== Klhl29 (Kelch-like protein 29) in Mus musculus [Q80T74] ==

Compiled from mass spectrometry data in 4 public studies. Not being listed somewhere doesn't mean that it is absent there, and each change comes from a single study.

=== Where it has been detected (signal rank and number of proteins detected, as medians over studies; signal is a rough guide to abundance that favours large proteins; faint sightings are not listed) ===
• forebrain excitatory neurons | #3100 of 4700 (1 study)
• retina | #5400 of 7700 (1 study)
• MIN6 cells | #5700 of 8300 (1 study)
• primary neurons | #6300 of 9200 (1 study)